Title: Putative methyl-accepting chemotaxis transducer (PA14_30820), Pseudomonas aeruginosa [A0A0H2ZBX1]

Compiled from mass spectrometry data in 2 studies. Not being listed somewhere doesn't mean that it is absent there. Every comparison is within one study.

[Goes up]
10 h vs 1 h of growth [Pseudomonas aeruginosa PA14 liquid cultures]: 1.8× (n=4)

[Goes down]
nutrient-replete growth vs 48 h nitrogen starvation [Pseudomonas aeruginosa UCBPP-PA14 cells in MOPS minimal medium]: 6.8× (n=4)
3 h vs 1 h of growth [Pseudomonas aeruginosa PA14 liquid cultures]: 1.8× (n=4)